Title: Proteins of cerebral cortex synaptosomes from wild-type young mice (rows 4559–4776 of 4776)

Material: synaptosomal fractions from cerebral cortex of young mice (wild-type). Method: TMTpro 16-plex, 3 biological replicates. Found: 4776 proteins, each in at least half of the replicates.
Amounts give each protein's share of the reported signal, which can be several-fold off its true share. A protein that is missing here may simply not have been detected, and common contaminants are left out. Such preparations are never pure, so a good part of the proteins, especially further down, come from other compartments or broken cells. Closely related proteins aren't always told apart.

- Fuom: 6.5 ppm
- Tdrd3: 6.5 ppm, usual location: cytoplasm and nucleus
- Arhgef40: 6.5 ppm, usual location: cytoplasm
- Commd5: 6.5 ppm, usual location: nucleus and cytoplasm
- Tvp23b: 6.5 ppm, usual location: membrane
- Rbck1: 6.5 ppm
- Rtf1: 6.5 ppm, usual location: nucleus and nucleoplasm
- Cables1: 6.5 ppm, usual location: nucleus and cytoplasm
- Akap8l: 6.4 ppm, usual location: nucleus and pml body
- Sil1: 6.4 ppm, usual location: endoplasmic reticulum
- Ddc: 6.4 ppm
- Drp2: 6.4 ppm, usual location: postsynaptic density and cell projection
- Commd10: 6.4 ppm, usual location: cytoplasm and nucleus
- Ltn1: 6.4 ppm, usual location: cytoplasm and cytosol
- Arap1: 6.3 ppm, usual location: cytoplasm and Golgi
- Nudt19: 6.3 ppm, usual location: peroxisome
- Dapk3: 6.3 ppm, usual location: nucleus and pml body
- Nagk: 6.2 ppm
- Rcn1: 6.2 ppm, usual location: endoplasmic reticulum
- Rps10: 6.2 ppm, usual location: cytoplasm and nucleus
- Rab28: 6.1 ppm, usual location: cell membrane and cytoplasm
- Stxbp4: 6.1 ppm, usual location: cytoplasm
- Eif4a3: 6.1 ppm, usual location: nucleus and cytoplasm
- Ttc33: 6 ppm
- Kbtbd3: 6 ppm
- Togaram1: 6 ppm, usual location: cell projection and cilium
- Chat: 6 ppm
- Naaa: 6 ppm, usual location: lysosome and membrane
- Zdhhc6: 5.9 ppm, usual location: endoplasmic reticulum
- Slit2: 5.9 ppm, usual location: secreted
- Cers1: 5.9 ppm, usual location: endoplasmic reticulum
- Kif1c: 5.9 ppm, usual location: cytoplasm and cytoskeleton
- Ust: 5.9 ppm, usual location: Golgi
- Nubp1: 5.9 ppm, usual location: cytoplasm and nucleus
- Lrrc1: 5.9 ppm, usual location: cytoplasm and membrane
- Stub1: 5.9 ppm, usual location: cytoplasm and nucleus
- Sema6a/Sema6d: 5.8 ppm, usual location: cell membrane
- Garem2: 5.8 ppm
- Rnf123: 5.8 ppm, usual location: cytoplasm
- Acan: 5.8 ppm, usual location: secreted and extracellular space
- Phactr3: 5.8 ppm, usual location: nucleus
- Gdpgp1: 5.7 ppm, usual location: cytoplasm
- Mtmr3: 5.7 ppm, usual location: cytoplasm and cytosol
- Sh3bp4: 5.7 ppm, usual location: membrane and clathrin-coated pit
- Dok6: 5.7 ppm
- Aagab: 5.7 ppm, usual location: cytoplasm and cytosol
- Khnyn: 5.6 ppm
- Galnt17: 5.6 ppm, usual location: Golgi
- Sugct: 5.6 ppm, usual location: mitochondrion
- Nudt10: 5.6 ppm, usual location: cytoplasm
- Prpf8: 5.5 ppm, usual location: nucleus
- Rps6ka4: 5.5 ppm, usual location: nucleus
- Ncbp2: 5.5 ppm, usual location: nucleus and cytoplasm
- Eloc: 5.5 ppm, usual location: nucleus
- Slc22a17: 5.5 ppm, usual location: cell membrane and vacuole
- Fam110b: 5.4 ppm, usual location: cytoplasm and cytoskeleton
- Itga3: 5.4 ppm, usual location: cell membrane and cell projection
- Ccsap: 5.4 ppm, usual location: cytoplasm and cytoskeleton
- Lrfn2: 5.4 ppm, usual location: membrane and synapse
- Gusb: 5.4 ppm, usual location: lysosome and endoplasmic reticulum
- Atf6b: 5.4 ppm, usual location: endoplasmic reticulum and nucleus
- Lrrc14: 5.4 ppm, usual location: cytoplasm
- Irak1: 5.4 ppm, usual location: cytoplasm and nucleus
- Ccdc85a: 5.4 ppm, usual location: cell junction and adherens junction
- Tmtc3: 5.4 ppm, usual location: membrane and endoplasmic reticulum
- Smg1: 5.4 ppm, usual location: nucleus and cytoplasm
- Stk4: 5.3 ppm, usual location: cytoplasm and nucleus
- Orai3: 5.3 ppm, usual location: cell membrane
- Gng12: 5.3 ppm, usual location: cell membrane
- Farp2: 5.3 ppm
- Smarcal1: 5.2 ppm, usual location: nucleus
- Rhobtb2: 5.2 ppm
- Mrps35: 5.2 ppm, usual location: mitochondrion
- Dync2i2: 5.2 ppm, usual location: cytoplasm and cytoskeleton
- Mtco1: 5.1 ppm, usual location: mitochondrion
- Tbc1d23: 5.1 ppm, usual location: Golgi and cytoplasmic vesicle
- Fem1al: 5.1 ppm, usual location: mitochondrion and cytoplasm
- Map3k7: 5.1 ppm, usual location: cytoplasm and cell membrane
- Plcd3: 5 ppm, usual location: membrane and cytoplasm
- Cfap418: 5 ppm, usual location: cytoplasm and photoreceptor inner segment
- Tmem74: 5 ppm, usual location: lysosome and cytoplasmic vesicle
- Dab1: 5 ppm, usual location: cytoplasm
- Itgam: 5 ppm, usual location: cell membrane and membrane raft
- Smim13: 5 ppm, usual location: membrane
- Spred3: 5 ppm, usual location: cell membrane
- Fv1: 5 ppm
- Hspb1: 5 ppm, usual location: cytoplasm and nucleus
- Pbdc1: 4.9 ppm
- Papss2: 4.9 ppm
- Stx3: 4.9 ppm, usual location: membrane and photoreceptor inner segment
- Cgrrf1: 4.9 ppm, usual location: nucleus and endoplasmic reticulum
- Cfdp1: 4.9 ppm, usual location: chromosome and centromere
- Minpp1: 4.9 ppm, usual location: endoplasmic reticulum and secreted
- Cldn12: 4.9 ppm, usual location: cell junction and tight junction
- Mta1: 4.9 ppm, usual location: nucleus and cytoplasm
- Klhl3: 4.8 ppm, usual location: cytoplasm and cytosol
- Tab1: 4.8 ppm, usual location: cytoplasm and cytosol
- Cnpy2: 4.8 ppm, usual location: endoplasmic reticulum
- Cdkal1: 4.7 ppm, usual location: endoplasmic reticulum
- Pdcl3: 4.7 ppm, usual location: cytoplasm and perinuclear region
- Stat1: 4.7 ppm, usual location: cytoplasm and nucleus
- Kcnk2: 4.7 ppm, usual location: cell membrane and cell projection
- Fam98a: 4.7 ppm
- Kcnb2: 4.7 ppm, usual location: cell membrane and perikaryon
- Trpc5: 4.7 ppm, usual location: cell membrane
- Nup133: 4.7 ppm, usual location: nucleus and nuclear pore complex
- Tbc1d10a: 4.7 ppm, usual location: cell projection and microvillus
- Ndufb9: 4.6 ppm, usual location: mitochondrion
- Alyref: 4.5 ppm, usual location: nucleus and cytoplasm
- Ctnnbl1: 4.5 ppm, usual location: nucleus
- Stard10: 4.5 ppm, usual location: cell projection and cilium
- Borcs6: 4.5 ppm, usual location: lysosome
- Smap: 4.5 ppm
- Tmem62: 4.5 ppm, usual location: membrane
- Chmp2b: 4.5 ppm, usual location: cytoplasm and cytosol
- Fam162a: 4.5 ppm, usual location: mitochondrion
- Cenpv: 4.5 ppm, usual location: chromosome and centromere
- Ccdc8: 4.4 ppm, usual location: cytoplasm and cytoskeleton
- Nt5c1a: 4.4 ppm, usual location: cytoplasm
- Glrx2: 4.3 ppm, usual location: mitochondrion and nucleus
- Dcaf6: 4.3 ppm, usual location: nucleus
- Egln1: 4.3 ppm, usual location: cytoplasm and nucleus
- Tmem151a: 4.3 ppm, usual location: endoplasmic reticulum and cell projection
- Echdc2: 4.2 ppm, usual location: mitochondrion
- Vav1: 4.2 ppm
- Rraga: 4.2 ppm, usual location: cytoplasm and nucleus
- Ahi1: 4.2 ppm, usual location: cytoplasm and cytoskeleton
- Col1a1: 4.2 ppm, usual location: secreted and extracellular space
- Erbb4: 4.2 ppm, usual location: cell membrane and nucleus
- Abcc5: 4.1 ppm, usual location: basolateral cell membrane and Golgi
- Ppp1r11: 4.1 ppm
- Adhfe1: 4.1 ppm, usual location: mitochondrion
- Ugdh: 4.1 ppm
- Sowahc: 4.1 ppm
- Srsf1: 4 ppm, usual location: cytoplasm and nucleus
- Spg11: 4 ppm, usual location: cytoplasm and cytosol
- Tmem230: 4 ppm, usual location: membrane and cytoplasmic vesicle
- Tbc1d7: 4 ppm, usual location: lysosome and cytoplasmic vesicle
- Alg11: 4 ppm, usual location: endoplasmic reticulum
- Ctdsp1/Ctdspl: 4 ppm, usual location: nucleus
- Ecd: 3.9 ppm, usual location: cytoplasm and nucleus
- Arl5b: 3.9 ppm
- Ppp4r2: 3.9 ppm, usual location: cytoplasm and cytoskeleton
- Samd4b: 3.9 ppm, usual location: cytoplasm and nucleus
- Tm9sf1: 3.9 ppm, usual location: lysosome and cytoplasmic vesicle
- Cdkn2aip: 3.9 ppm, usual location: nucleus and nucleoplasm
- Mapk4/Mapk3/Mapk1: 3.8 ppm, usual location: cytoplasm and nucleus
- Cdh22: 3.8 ppm, usual location: cell membrane
- Srsf5: 3.8 ppm, usual location: nucleus
- Nup62: 3.8 ppm, usual location: nucleus and nuclear pore complex
- Nudt7: 3.7 ppm, usual location: peroxisome
- Sike1: 3.7 ppm, usual location: cytoplasm
- Uprt: 3.7 ppm, usual location: cytoplasm and nucleus
- Tbc1d4: 3.7 ppm, usual location: cytoplasm
- Larp4: 3.7 ppm, usual location: cytoplasm and stress granule
- Ssx2ip: 3.7 ppm, usual location: cell junction and adherens junction
- Zfyve16: 3.6 ppm, usual location: cytoplasm and early endosome membrane
- Map4k2: 3.6 ppm, usual location: cytoplasm and basolateral cell membrane
- Bscl2: 3.6 ppm, usual location: endoplasmic reticulum and lipid droplet
- Mblac1: 3.6 ppm, usual location: cytoplasm and cytosol
- Sema4g: 3.6 ppm, usual location: cell membrane
- Slc16a2: 3.5 ppm, usual location: cell membrane and apical cell membrane
- Cdc27: 3.5 ppm, usual location: nucleus and cytoplasm
- Ap5b1: 3.5 ppm
- Dnajc18: 3.5 ppm, usual location: endoplasmic reticulum
- Unc5d: 3.5 ppm, usual location: cell membrane
- Btbd9: 3.5 ppm
- Rab3d: 3.4 ppm, usual location: cell membrane
- Ift122: 3.4 ppm, usual location: cell projection and cilium
- Hdac4: 3.4 ppm, usual location: nucleus and cytoplasm
- Ppil4: 3.4 ppm, usual location: nucleus
- Rnf121: 3.4 ppm, usual location: endoplasmic reticulum
- Fgf1: 3.4 ppm, usual location: secreted and cytoplasm
- Mrpl24: 3.3 ppm, usual location: mitochondrion
- Zfand2b: 3.3 ppm, usual location: endoplasmic reticulum
- Drd5: 3.3 ppm, usual location: cell membrane
- Prmt3: 3.3 ppm, usual location: cytoplasm and cytosol
- Tmem222: 3.3 ppm, usual location: membrane and cell projection
- Traf6: 3.3 ppm, usual location: cytoplasm and cell cortex
- Polr2h: 3.2 ppm, usual location: nucleus and nucleolus
- Tnfaip8: 3.2 ppm, usual location: cytoplasm
- Gprasp2: 3.2 ppm
- Igbp1b: 3.1 ppm, usual location: cytoplasm
- Notch2/Notch1: 3.1 ppm, usual location: cell membrane and nucleus
- Tp53bp2: 3.1 ppm, usual location: cytoplasm and perinuclear region
- Adpgk: 3.1 ppm, usual location: secreted
- Acp1: 3.1 ppm, usual location: cytoplasm
- Ephb4: 3.1 ppm, usual location: cell membrane
- Sfxn2: 3 ppm, usual location: mitochondrion
- Usp39: 3 ppm, usual location: nucleus
- Aasdhppt: 3 ppm, usual location: cytoplasm and cytosol
- Sanbr: 3 ppm
- Fyb1: 2.9 ppm, usual location: cytoplasm and nucleus
- Unc13c: 2.8 ppm, usual location: cytoplasm and membrane
- Smg8: 2.8 ppm
- Naa10: 2.8 ppm, usual location: cytoplasm and nucleus
- Atg4c: 2.8 ppm, usual location: cytoplasm
- Tcaf1: 2.7 ppm, usual location: cell membrane
- Nphp1: 2.7 ppm, usual location: cell junction and adherens junction
- Cmtr1: 2.7 ppm, usual location: nucleus
- Sesn3: 2.7 ppm, usual location: cytoplasm
- Ppp1r3g: 2.6 ppm
- Pea15: 2.6 ppm, usual location: cytoplasm
- Mapk14: 2.5 ppm, usual location: cytoplasm and nucleus
- Abcd4: 2.5 ppm, usual location: endoplasmic reticulum and lysosome
- Syap1: 2.5 ppm, usual location: cytoplasm and perinuclear region
- Tatdn1: 2.5 ppm, usual location: nucleus
- Snx19: 2.5 ppm, usual location: early endosome membrane and cytoplasmic vesicle membrane
- Psmb8: 2.4 ppm, usual location: cytoplasm and nucleus
- Nuak1: 2.4 ppm, usual location: nucleus and cytoplasm
- Lamb2: 2.4 ppm, usual location: secreted and extracellular space
- Slc39a11: 2.3 ppm, usual location: cell membrane and nucleus
- Jak2: 2.3 ppm, usual location: endomembrane system and cytoplasm
- Xrcc5: 2.2 ppm, usual location: nucleus and nucleolus
- Tmem266: 2.1 ppm, usual location: cell projection and dendrite
- Pkia: 2 ppm
- Fam117b: 2 ppm
- Arhgap45: 1.9 ppm, usual location: cytoplasm and cell projection